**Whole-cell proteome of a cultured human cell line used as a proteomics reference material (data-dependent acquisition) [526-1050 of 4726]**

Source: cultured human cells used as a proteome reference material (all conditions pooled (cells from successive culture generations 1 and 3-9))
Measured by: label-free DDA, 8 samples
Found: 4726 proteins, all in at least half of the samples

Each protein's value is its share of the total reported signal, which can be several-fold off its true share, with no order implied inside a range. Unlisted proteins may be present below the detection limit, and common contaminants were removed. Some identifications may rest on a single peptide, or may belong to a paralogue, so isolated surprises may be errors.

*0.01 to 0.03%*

ABCE1
ACAA2
ACADVL
ACAT1
ACLY
ACOT13
ACP1
ACSL3
ACTN1
ADAR
ADH5
ADIRF
ADRM1
ADSS2
AGFG1
AHNAK
AHSA1
AIMP1
AIMP2
AK2
AKR1A1
AKR1C3
AKR1D1
ALDH3A2
ALDH9A1
ANP32E
ANXA10
ANXA11
ANXA7
API5
APMAP
APRT
ARCN1
ARF6
ARHGAP1
ARL6IP1
ARL8A
ARPC5
ATIC
ATOX1
ATP1A1
ATP1B1
ATP5F1C
ATP5F1D
ATP5MF
ATP5PB
ATP5PO
ATP6V0C
ATP6V1G1
BAG2
BAX
BSG
BTF3
BTF3L4
BUB3
BZW2
CA12
CAND1
CAPN1
CAPN2
CAPRIN1
CAPZA1
CAPZA2
CAST
CBX5
CD2AP
CD59
CD9
CD99
CDK1
CERS2
CFL2
CHCHD3
CHMP2A
CHMP4B
CHMP5
CHORDC1
CHP1
CHTOP
CLIC4
CMPK1
COA3
COA6
COLGALT1
COPB1
COPB2
COPS7B
CORO1B
COX17
COX5A
COX5B
COX6B1
CPNE1
CPNE3
CPPED1
CPT1A
CRABP2
CRYZ
CSNK2A1/CSNK2A3
CSNK2B
CSRP1
CTNND1
CTSA
CTSC
CTSZ
CYB5A
CYC1
CYCS
DARS1
DAZAP1
DDX1
DDX21
DDX5
DECR1
DEK
DHCR7
DHX15
DIABLO
DNAJA1
DNAJA2
DNAJB1
DNAJB11
DNAJC5
DNM2
DPY30
DPYSL2
DUT
DYNC1H1
DYNC1I2
DYNLRB1/DYNLRB2
ECHS1
ECI1
EEF1E1
EFTUD2
EHD1
EHD2
EIF3A
EIF3B
EIF3C/EIF3CL
EIF3D
EIF3E
EIF3F
EIF3G
EIF3I
EIF3K
EIF3L
EIF3M
EIF4E
EIF4G1
EIF5B
ELAVL1
EMD
ENSA
EPDR1
EPRS1
ERVK3-1
ETF1
EWSR1
FAM162A
FAM50A
FARSA
FBL
FEN1
FH
FKBP3
FSCN1
FUBP1
FXR1
G3BP1
G3BP2
GARS1
GCLC
GCSH
GDI1
GLOD4
GLRX
GLRX3
GMPS
GNAI2
GNB2
GNG12
GNG5
GNPDA1
GNS
GORASP2
GOT1
GOT2
GRB2
GRHPR
GRPEL1
GSPT1
GSTA1/GSTA2/GSTA3
GSTK1
GSTO1
H1-10
HACD3
HADHB
HDAC1
HDLBP
HEBP2
HEXB
HK1
HKDC1
HLA-A/HLA-H
HM13
HMGN1
HMOX1
HNRNPDL
HNRNPH2
HNRNPUL1
HNRNPUL2
HPCAL1/HPCA
HPGD
HSD17B12
HSPH1
HTATIP2
HYOU1
HYPK
IARS1
ICAM1
IDH2
IER3IP1
IFITM3
IGBP1
IGF2BP1
IGF2BP3
IPO7
ITGB1
JAGN1
JPT2
KARS1
KDELR1/KDELR2
KIF5B
KPNA2
KPNA4
KYNU
LACTB2
LAMP2
LAMTOR5
LBR
LGALS3BP
LIMA1
LMAN1
LMNB2
LONP1
LRPPRC
LSM2
LSM6
LSM8
LTA4H
LUC7L2
M6PR
MACROH2A1
MAGED2
MAGOHB
MAGT1
MANF
MAP4
MAPK1IP1L
MARCKSL1
MAT2A
MCM2
MCM3
MCM5
MCM6
MCM7
MCTS1/MCTS2
MESD
MET
MSTO1
MT-ATP6
MTCH2
MTDH
MTHFD1
MTPN
MYADM
MYDGF
NANS
NAP1L4
NBDY
NCEH1
NDUFA4
NDUFA5
NDUFA8
NEDD8
NHERF1
NIFK
NOP2
NOP56
NOP58
NPEPPS
NQO1
NSDHL
NSFL1C
NUCKS1
NUDT21
NUDT4B
NUDT5
NUTF2
OCIAD2
OLA1
OTUB1
PACSIN2
PAFAH1B1
PAK2
PAM16
PARP1
PAWR
PBDC1
PCBD1
PCMT1
PDCD6
PDCD6IP
PDLIM1
PDXK
PEPD
PFDN2
PFDN4
PFDN5
PFN2
PGAM5
PGLS
PGRMC1
PGRMC2
PLOD3
PLS1
PNP
POLR2H
POR
PPA1
PPM1G
PPP1CB
PPP2CA
PRDX4
PRKAR1A
PRKDC
PRMT1
PRPF19
PRPS1
PSMA2
PSMB2
PSMB6
PSMB7
PSMC1
PSMC2
PSMC3
PSMC4
PSMC5
PSMC6
PSMD1
PSMD10
PSMD12
PSMD13
PSMD14
PSMD2
PSMD3
PSMD4
PSMD6
PSMD7
PSMD9
PSME1
PSME2
PSME3
PTMS
PTRH2
PUF60
PYCARD
QPRT
RAB13
RAB1B
RAB21
RALB
RALY
RANGAP1
RARS1
RBBP4
RBBP7
RBM14
RBM3
RBX1
RCC1
RCN2
RDX
RECQL
REEP5
RER1
RHEB
RHOG
RNH1
ROMO1
RPA1
RPL38
RPS29
RRBP1
RSL1D1
RTCB
RUVBL2
S100A13
S100A16
S100A3
SAE1
SAFB
SARNP
SCAMP2
SCARB1
SDHA
SEC13
SEC22B
SEC61A1/SEC61A2
SEC61G
SEPTIN11
SEPTIN2
SEPTIN7
SEPTIN9
SERPINB6
SF1
SF3A1
SF3A3
SF3B2
SF3B5
SFXN1
SH3BGRL
SH3GL1
SIGMAR1
SKP1
SLC25A1
SLC25A10
SLC25A11
SLC25A13
SLC3A2
SLIRP
SMAGP
SNRPA
SNRPA1
SNRPB2
SNRPC
SNRPN/SNRPB
SNU13
SNX12
SNX3
SOD2
SORD
SPCS2
SPCS3
SPR
SRSF5
SRSF9
SSR1
SSRP1
STMN1
STOML2
SUCLG1
SUCLG2
SULT1C2
SYPL1
TARDBP
TARS1
TAX1BP3
TBCB
TECR
TFG
TFRC
TGM2
TIMM50
TIMM9
TLN1
TMA7
TMED10
TMED2
TMEM106B
TMEM109
TMEM258
TMEM33
TMEM41B
TMEM43
TMOD3
TMSB10
TMSB4X
TOMM5
TOMM70
TOP1
TPD52L1
TRA2B
TRAP1
TRIM25
TSN
TSPO
TST
TUBA1C
TUBB8
TWF1
TXNDC17
TXNDC5
TXNL1
U2AF1
UBA2
UBAP2L
UBE2D3/UBE2D2
UBE2M
UFD1
UFM1
UGP2
UGT1A6
UQCR10
UQCRB
UQCRC1
UQCRFS1/UQCRFS1P1
UQCRQ
USP14
VAMP3
VAMP8
VARS1
VASP
VBP1
VCL
VDAC3
VPS29
VPS35
WARS1
WBP2
XRCC5
YARS1
ZNF207
ZNF706
ZNF841/ZNF616